Gallus gallus Gem nuclear organelle associated protein 5 (GEMIN5)

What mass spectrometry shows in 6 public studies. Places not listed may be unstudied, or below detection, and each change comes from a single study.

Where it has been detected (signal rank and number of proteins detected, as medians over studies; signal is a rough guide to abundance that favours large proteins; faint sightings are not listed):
- bursa of Fabricius (Gallus gallus with Reticuloendotheliosis virus)  rank 460 of 5600 (1 study)
- DT40 cells  rank 560 of 4100 (1 study)
- midbrain  rank 790 of 5800 (1 study)
- brain  rank 1300 of 6300 (1 study)
- chondrogenic micromass culture  rank 2000 of 5900 (1 study)
- liver  rank 2700 of 5300 (1 study)

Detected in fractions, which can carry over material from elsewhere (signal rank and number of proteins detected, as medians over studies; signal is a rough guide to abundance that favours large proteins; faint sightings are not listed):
- DT40 cells, chromatin  rank 360 of 4200 (1 study)

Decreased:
- chondrogenic micromass cultures from chicken embryonic limb bud chondroprogenitor cells | day 15 vs day 1 of chondrogenic culture | 1.9x (n=3)
- chondrogenic micromass cultures from chicken embryonic limb bud chondroprogenitor cells | day 6 vs day 1 of chondrogenic culture | 1.8x (n=3)